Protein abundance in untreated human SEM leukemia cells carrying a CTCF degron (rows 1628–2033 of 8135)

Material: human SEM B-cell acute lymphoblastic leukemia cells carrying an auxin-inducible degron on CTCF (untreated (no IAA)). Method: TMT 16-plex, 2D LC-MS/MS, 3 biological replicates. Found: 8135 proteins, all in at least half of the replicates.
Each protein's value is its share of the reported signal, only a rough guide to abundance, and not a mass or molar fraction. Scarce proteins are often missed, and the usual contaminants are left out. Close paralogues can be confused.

GPD2 [P43304]: 0.012%; CHD5 [Q8TDI0]: 0.012%; GPR107 [Q5VW38]: 0.012%; NT5DC1 [Q5TFE4]: 0.012%; RUNX1 [Q01196]: 0.012%; OSBPL8 [Q9BZF1]: 0.012%; TWF1 [Q12792]: 0.012%; LYPLA2 [O95372]: 0.012%; CHAMP1 [Q96JM3]: 0.012%; PSMB4 [P28070]: 0.012%; PITPNC1 [Q9UKF7]: 0.012%; EFL1 [Q7Z2Z2]: 0.012%; PLIN3 [O60664]: 0.012%; EED [O75530]: 0.012%; FKBP8 [Q14318]: 0.012%; DOCK11 [Q5JSL3]: 0.012%; MBD2 [Q9UBB5]: 0.012%; PWP1 [Q13610]: 0.012%; CCNG1_162866262_114aa: 0.012%; PRDX5 [P30044]: 0.012%; ZNF638 [Q14966]: 0.012%; PLCG2 [P16885]: 0.012%.
EDC4 [Q6P2E9]: 0.012%; BOP1 [Q14137]: 0.012%; CHERP [J3QK89]: 0.012%; SF3A3 [Q12874]: 0.012%; KIF22 [Q14807]: 0.012%; RSF1 [Q96T23]: 0.012%; KIFC1 [Q9BW19]: 0.012%; POLR2A [P24928]: 0.012%; SUMO1 [P63165]: 0.012%; DIMT1 [Q9UNQ2]: 0.012%; OSTF1 [Q92882]: 0.012%; MRPS23 [Q9Y3D9]: 0.012%; ATXN2 [Q99700]: 0.012%; POLDIP3 [Q9BY77]: 0.012%; SRPRA [P08240]: 0.012%; MYO9B [Q13459]: 0.012%; TTLL12 [Q14166]: 0.012%; ITGB1 [P05556]: 0.012%; MEF2C [Q06413]: 0.012%; RRP12 [Q5JTH9]: 0.012%; ECPAS [Q5VYK3]: 0.012%; ARID1A [O14497]: 0.012%.
SEPTIN11 [Q9NVA2]: 0.012%; RASAL2 [Q9UJF2]: 0.012%; HYPK [Q9NX55]: 0.012%; DDX42 [Q86XP3]: 0.012%; SGTA [O43765]: 0.012%; TERF2IP [Q9NYB0]: 0.012%; RNF40 [O75150]: 0.012%; CTNNA1 [P35221]: 0.012%; SLK [Q9H2G2]: 0.012%; SNAP23 [O00161]: 0.012%; NUP58 [Q9BVL2]: 0.012%; COPS3 [Q9UNS2]: 0.012%; HSPA14 [Q0VDF9]: 0.012%; BPTF [Q12830]: 0.011%; ATP5PO [P48047]: 0.011%; MRPL3 [P09001]: 0.011%; EEA1 [Q15075]: 0.011%; MCCC2 [Q9HCC0]: 0.011%; PHOSPHO1 [Q8TCT1]: 0.011%; UMPS [P11172]: 0.011%; MAP3K3/DDX42 fusion protein 1 (T2DQ69): 0.011%; FANCD2 [Q9BXW9]: 0.011%.
NUP214 [P35658]: 0.011%; TMEM30A [Q9NV96]: 0.011%; NCKAP1L [P55160]: 0.011%; CD109 [Q6YHK3]: 0.011%; ARFGEF1 [Q9Y6D6]: 0.011%; CD9 [P21926]: 0.011%; ARFGAP2 [Q8N6H7]: 0.011%; SCYL2 [Q6P3W7]: 0.011%; cDNA FLJ55581, highly similar to AF4/FMR2 family member 3 (B7Z4I6): 0.011%; NUP160 [Q12769]: 0.011%; FAM111B [Q6SJ93]: 0.011%; SCRIB [Q14160]: 0.011%; RRP1 [P56182]: 0.011%; DDX27 [Q96GQ7]: 0.011%; PDE12 [Q6L8Q7]: 0.011%; NPTN [Q9Y639]: 0.011%; RPL11 [P62913]: 0.011%; CPSF1 [Q10570]: 0.011%; FARSA [Q9Y285]: 0.011%; MLEC [Q14165]: 0.011%; KRR1 [Q13601]: 0.011%; NUP85 [Q9BW27]: 0.011%.
PCLAF [Q15004]: 0.011%; SMNDC1 [O75940]: 0.011%; POLR1E [Q9GZS1]: 0.011%; RUFY1 [Q96T51]: 0.011%; PUM2 [Q8TB72]: 0.011%; GABPA [Q06546]: 0.011%; TIA1 [P31483]: 0.011%; PITPNA [Q00169]: 0.011%; PEF1 [Q9UBV8]: 0.011%; ETF1 [P62495]: 0.011%; ATP5ME [P56385]: 0.011%; CERT1 [Q9Y5P4]: 0.011%; NSUN5 [Q96P11]: 0.011%; TPD52L2 [O43399]: 0.011%; POGZ [Q7Z3K3]: 0.011%; STXBP2 [Q15833]: 0.011%; CHMP1A [Q9HD42]: 0.011%; CPS1 [P31327]: 0.011%; TEX10 [Q9NXF1]: 0.011%; GTF2F2 [P13984]: 0.011%; SCAMP2 [O15127]: 0.011%; PPA1 [Q15181]: 0.011%.
INF2 [Q27J81]: 0.011%; PSMD9 [O00233]: 0.011%; TXNL1 [O43396]: 0.011%; SETD3 [Q86TU7]: 0.011%; HERC2 [O95714]: 0.011%; SAMHD1 [Q9Y3Z3]: 0.011%; COPS2 [P61201]: 0.011%; POP1 [Q99575]: 0.011%; ITPR2 [Q14571]: 0.011%; ABCF2 [Q9UG63]: 0.011%; PDCD10 [Q9BUL8]: 0.011%; KYAT3 [Q6YP21]: 0.011%; PPP3CA [Q08209]: 0.011%; VASP [P50552]: 0.011%; MCMBP [Q9BTE3]: 0.011%; NUP35 [Q8NFH5]: 0.011%; GALNT7 [Q86SF2]: 0.011%; HELLS [Q9NRZ9]: 0.011%; SNW1 [Q13573]: 0.011%; CSNK1D [P48730]: 0.011%; ANAPC7 [Q9UJX3]: 0.011%; SEC61A2 [Q9H9S3]: 0.011%.
RTN4 [Q9NQC3]: 0.011%; NXF1 [Q9UBU9]: 0.011%; RPAP3 [Q9H6T3]: 0.011%; DDA1_17420463_90aa: 0.011%; HLA-A [P04439]: 0.011%; STARD9 [Q9P2P6]: 0.011%; IK [Q13123]: 0.011%; MRPS6 [P82932]: 0.011%; EIF2A [Q9BY44]: 0.011%; SLC4A1AP [Q9BWU0]: 0.011%; CEBPZ [Q03701]: 0.011%; OGT [O15294]: 0.011%; FDFT1 [P37268]: 0.011%; ZMPSTE24 [O75844]: 0.011%; RTCB [Q9Y3I0]: 0.011%; ZPR1 [O75312]: 0.011%; SNRPD3 [P62318]: 0.011%; CHD8 [Q9HCK8]: 0.011%; HNRNPLL [Q8WVV9]: 0.011%; WDR3 [Q9UNX4]: 0.011%; ACSL3 [O95573]: 0.011%; PDHX [O00330]: 0.011%.
UBXN4 [Q92575]: 0.011%; HBEBP2BPA [Q1HDL3]: 0.011%; WNK1 [Q9H4A3]: 0.011%; RBM42 [Q9BTD8]: 0.011%; NDUFA10 [O95299]: 0.011%; SHMT1 [P34896]: 0.011%; PRCC [Q92733]: 0.011%; RSU1 [Q15404]: 0.011%; WBP11 [Q9Y2W2]: 0.011%; GOSR1 [O95249]: 0.011%; ZNF714 [A0A087WU35]: 0.011%; MSRA [Q9UJ68]: 0.011%; KDM5A [P29375]: 0.011%; SLC25A1 [P53007]: 0.011%; NELFE [P18615]: 0.011%; VAMP8 [Q9BV40]: 0.011%; TMED5 [Q9Y3A6]: 0.011%; LEF1 [Q9UJU2]: 0.01%; BABAM1 [Q9NWV8]: 0.01%; SYK [P43405]: 0.01%; KPNA1 [P52294]: 0.01%; FAM3C [Q92520]: 0.01%.
PYGB [P11216]: 0.01%; RBPJ [Q06330]: 0.01%; DRG1 [Q9Y295]: 0.01%; PGAM5 [Q96HS1]: 0.01%; TOMM40 [O96008]: 0.01%; STRAP [Q9Y3F4]: 0.01%; EIF4G3 [O43432]: 0.01%; CDK1 [P06493]: 0.01%; BYSL [Q13895]: 0.01%; C9orf78 [Q9NZ63]: 0.01%; UTP14C [Q5TAP6]: 0.01%; NAE1 [Q13564]: 0.01%; MIX23 [Q4VC31]: 0.01%; FLOT2 [Q14254]: 0.01%; INTS3 [Q68E01]: 0.01%; OXA1L [Q15070]: 0.01%; ARF1 [P84077]: 0.01%; NDC80 [O14777]: 0.01%; CIRBP [Q14011]: 0.01%; METAP2 [P50579]: 0.01%; CHAF1B [Q13112]: 0.01%; PSMB5 [P28074]: 0.01%.
ACAD9 [Q9H845]: 0.01%; WAPL [Q7Z5K2]: 0.01%; CDCA5 [Q96FF9]: 0.01%; PYGL [P06737]: 0.01%; AFDN [P55196]: 0.01%; ATP6V1A [P38606]: 0.01%; NOC2L [Q9Y3T9]: 0.01%; PPP3R1 [P63098]: 0.01%; ARRB2 [P32121]: 0.01%; DCAF13 [Q9NV06]: 0.01%; SMARCB1 [Q12824]: 0.01%; NUDT5 [Q9UKK9]: 0.01%; UGP2 [Q16851]: 0.01%; AAMP [Q13685]: 0.01%; GTF3C4 [Q9UKN8]: 0.01%; SACM1L [Q9NTJ5]: 0.01%; C6orf136 [Q5SQH8]: 0.01%; RCC1 [P18754]: 0.01%; RFC5 [P40937]: 0.01%; RRBP1 [A7BI36]: 0.01%; CSTF2T [Q9H0L4]: 0.01%; PUS1 [Q9Y606]: 0.01%.
CSNK1A1 [P48729]: 0.01%; SLC16A3 [O15427]: 0.01%; TXNDC5 [Q8NBS9]: 0.01%; VCPIP1 [Q96JH7]: 0.01%; UTP15 [Q8TED0]: 0.01%; FAIM [Q9NVQ4]: 0.01%; PPP4R3A [Q6IN85]: 0.01%; DPP3 [Q9NY33]: 0.01%; THOC5 [Q13769]: 0.01%; MRPL17 [Q9NRX2]: 0.01%; ZNF622 [Q969S3]: 0.01%; DNAJC19 [Q96DA6]: 0.01%; EBNA1BP2 [Q99848]: 0.0099%; SF3B5 [Q9BWJ5]: 0.0099%; RABEP2 [Q9H5N1]: 0.0099%; MRPS35 [P82673]: 0.0099%; PTDSS1 [P48651]: 0.0099%; ZNF737 [O75373]: 0.0099%; NDUFS3 [O75489]: 0.0099%; DRAP1 [Q14919]: 0.0099%; MESD [Q14696]: 0.0099%; SEC23IP [Q9Y6Y8]: 0.0099%.
PLRG1 [O43660]: 0.0099%; cDNA FLJ10293 fis, clone NT2RM1000280, highly similar to VACUOLAR ATP SYNTHASE SUBUNIT D (Q9NW63): 0.0099%; VPS25 [Q9BRG1]: 0.0099%; BTK [Q06187]: 0.0099%; EIF2AK2 [P19525]: 0.0099%; SLC3A2 [P08195]: 0.0098%; GCDH [Q92947]: 0.0098%; ATP6V1C1 [P21283]: 0.0098%; THOC1 [Q96FV9]: 0.0098%; BCL11A [Q9H165]: 0.0098%; XIRP2 [A4UGR9]: 0.0098%; MRI1 [Q9BV20]: 0.0098%; CHD1L [Q86WJ1]: 0.0098%; INTS13 [Q9NVM9]: 0.0098%; KDM3B [Q7LBC6]: 0.0097%; NDUFB4 [O95168]: 0.0097%; CBS [P35520]: 0.0097%; GK [P32189]: 0.0097%; MAPKAPK2 [P49137]: 0.0097%; RUNX1-RUNX1T1 fusion protein (A0A2Z5DI27): 0.0097%; UFM1 [P61960]: 0.0097%; CSNK1E [P49674]: 0.0097%.
MRPL18_160212040_20aa: 0.0097%; BUD31 [P41223]: 0.0097%; BCCIP [Q9P287]: 0.0097%; ATP2A3 [Q93084]: 0.0097%; SRGAP2 [O75044]: 0.0097%; CENPO_25016366_151aa: 0.0097%; PRRC2A [P48634]: 0.0097%; AK4 [P27144]: 0.0097%; UTP6 [Q9NYH9]: 0.0096%; SYMPK [Q92797]: 0.0096%; MAP1S [Q66K74]: 0.0096%; XPO4 [Q9C0E2]: 0.0096%; PPM1B [O75688]: 0.0096%; GGH [Q92820]: 0.0096%; LRBA [P50851]: 0.0096%; MRPS12 [O15235]: 0.0096%; GSTM1 [P09488]: 0.0096%; SCAMP3 [O14828]: 0.0096%; AP1G2 [O75843]: 0.0095%; CNPY3 [Q9BT09]: 0.0095%; LUZP1 [Q86V48]: 0.0095%; RRP9 [O43818]: 0.0095%.
AHCTF1 [Q8WYP5]: 0.0095%; ADPRS [Q9NX46]: 0.0095%; STXBP1 [P61764]: 0.0095%; ERO1A [Q96HE7]: 0.0095%; GPS1 [Q13098]: 0.0095%; UBE3A [Q05086]: 0.0095%; EML4 [B5MBZ0]: 0.0095%; P4HA1 [P13674]: 0.0095%; PACS1 [Q6VY07]: 0.0095%; QNG1 [Q5T6V5]: 0.0095%; BRD2 [P25440]: 0.0095%; CHMP2A [O43633]: 0.0095%; MYO10 [Q9HD67]: 0.0095%; MRPL11 [Q9Y3B7]: 0.0095%; ATP11C [Q8NB49]: 0.0095%; ACO1 [P21399]: 0.0095%; CHD7 [Q9P2D1]: 0.0095%; SCO1 [O75880]: 0.0095%; Kinesin light chain (E7EVH7): 0.0095%; KLC1 [Q07866]: 0.0095%; ACAP1 [Q15027]: 0.0094%; STK4 [Q13043]: 0.0094%.
VTA1 [Q9NP79]: 0.0094%; PHIP [Q8WWQ0]: 0.0094%; MRPL2 [Q5T653]: 0.0094%; XPO5 [Q9HAV4]: 0.0094%; KIAA1212 [D6W5D1]: 0.0094%; DDX23 [Q9BUQ8]: 0.0094%; CCDC88A [Q3V6T2]: 0.0094%; KAT2B [Q92831]: 0.0094%; NIPBL [Q6KC79]: 0.0094%; RER1 [O15258]: 0.0094%; ELMO2 [Q96JJ3]: 0.0094%; WIPF1 [O43516]: 0.0094%; AP3D1 [O14617]: 0.0094%; CDKN2AIP [Q9NXV6]: 0.0094%; HSPA4L [O95757]: 0.0094%; CSTF2 [P33240]: 0.0094%; RAP1GDS1 [P52306]: 0.0094%; HLA-DRA [P01903]: 0.0094%; EXOC3 [O60645]: 0.0093%; TAGLN3 [Q9UI15]: 0.0093%; ZRANB2 [O95218]: 0.0093%; NUP107 [P57740]: 0.0093%.
USP47 [Q96K76]: 0.0093%; MRPS9 [P82933]: 0.0093%; ARHGAP1 [Q07960]: 0.0093%; DIS3L2 [Q8IYB7]: 0.0093%; ABHD14B [Q96IU4]: 0.0093%; DUF3456 domain-containing protein (F8W031): 0.0093%; ISG15 [P05161]: 0.0093%; CHAF1A [Q13111]: 0.0093%; SEH1L [Q96EE3]: 0.0093%; CWC27 [Q6UX04]: 0.0093%; ASPH [Q12797]: 0.0093%; PPIH [O43447]: 0.0092%; GRK3 [P35626]: 0.0092%; CYFIP2 [Q96F07]: 0.0092%; CLPX [O76031]: 0.0092%; RAD21 [O60216]: 0.0092%; EXOC4 [Q96A65]: 0.0092%; CHTOP [Q9Y3Y2]: 0.0092%; PC1/MRPS28 fusion protein (A5Y5A3): 0.0092%; ZNF124 [Q15973]: 0.0092%; PTGR2 [Q8N8N7]: 0.0092%; OSBP [P22059]: 0.0092%.
CD19 [P15391]: 0.0092%; SAP30 [O75446]: 0.0092%; MTF2 [Q9Y483]: 0.0092%; TRIM33 [Q9UPN9]: 0.0091%; SP140L [Q9H930]: 0.0091%; NCOR1 [O75376]: 0.0091%; RACGAP1 [Q9H0H5]: 0.0091%; CNOT10 [Q9H9A5]: 0.0091%; BRCA1 [P38398]: 0.0091%; TUBGCP2 [Q9BSJ2]: 0.0091%; NEMF [O60524]: 0.0091%; IDH3B [O43837]: 0.0091%; IPO4 [Q8TEX9]: 0.0091%; KCNAB2 [Q13303]: 0.0091%; AP3B1 [O00203]: 0.0091%; XRCC4 [Q13426]: 0.0091%; DGLUCY [Q7Z3D6]: 0.0091%; CUL3 [Q13618]: 0.0091%; MRPL30 [Q8TCC3]: 0.0091%; Alpha-1,4 glucan phosphorylase (B4DRQ4): 0.0091%; MAP7D3 [Q8IWC1]: 0.009%; NOL8 [Q76FK4]: 0.009%.
PPIL2 [Q13356]: 0.009%; MACO1 [Q8N5G2]: 0.009%; AKAP8L [Q9ULX6]: 0.009%; UBE2O [Q9C0C9]: 0.009%; DHX36 [Q9H2U1]: 0.009%; MEF2D [Q14814]: 0.009%; ANXA4 [P09525]: 0.009%; ASMTL [O95671]: 0.009%; UBE2K [P61086]: 0.009%; RHOG [P84095]: 0.009%; FTSJ3 [Q8IY81]: 0.009%; ALCAM [Q13740]: 0.009%; WDR5 [P61964]: 0.009%; CYRIA [Q9H0Q0]: 0.009%; PIP4K2B [P78356]: 0.009%; DDRGK1 [Q96HY6]: 0.0089%; GABPB1 [Q06547]: 0.0089%; NDUFS2 [O75306]: 0.0089%; BRD7 [Q9NPI1]: 0.0089%; AHCYL2 [Q96HN2]: 0.0089%; ZNF626 [Q68DY1]: 0.0089%; SUPT4H1 [P63272]: 0.0089%.
ADA [P00813]: 0.0089%; TRPT1 [Q86TN4]: 0.0089%; GATAD2A [Q86YP4]: 0.0089%; RBIS [Q8N0T1]: 0.0088%; cDNA FLJ59732, highly similar to Septin-6 (B4DPT4): 0.0088%; NSD2 [O96028]: 0.0088%; CTDP1 [Q9Y5B0]: 0.0088%; NCBP2 [P52298]: 0.0088%; NMT1 [P30419]: 0.0088%; NDUFS1 [P28331]: 0.0088%.